**Danio rerio mapkapk2a (non-specific serine/threonine protein kinase)**

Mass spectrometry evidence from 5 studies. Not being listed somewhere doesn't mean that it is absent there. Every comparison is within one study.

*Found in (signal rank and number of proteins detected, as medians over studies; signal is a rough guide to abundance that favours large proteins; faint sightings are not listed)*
- ventricle — no. 1400 of 5000 (1 study)
- atrium — no. 1400 of 5300 (1 study)
- liver — no. 2100 of 5200 (1 study)
- PAC2 cells — no. 3000 of 6400 (1 study)
- sperm — no. 2700 of 4700 (1 study)
- larval trunk — no. 3400 of 5700 (1 study)